**Oryctolagus cuniculus ATP6V1B2 Vacuolar proton pump subunit B**

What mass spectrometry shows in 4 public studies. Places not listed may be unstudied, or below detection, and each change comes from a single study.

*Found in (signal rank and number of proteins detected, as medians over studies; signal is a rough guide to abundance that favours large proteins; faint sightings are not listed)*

seminal plasma; no. 210 of 460 (1 study)
liver (Oryctolagus cuniculus with Rabbit haemorrhagic disease virus); no. 650 of 1200 (1 study)
heart left ventricle; no. 1400 of 4300 (1 study)
liver; no. 760 of 1100 (1 study)

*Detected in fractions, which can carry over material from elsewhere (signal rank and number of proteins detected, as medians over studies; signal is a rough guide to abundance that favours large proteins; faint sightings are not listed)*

brain, extracellular vesicles; no. 100 of 1600 (1 study)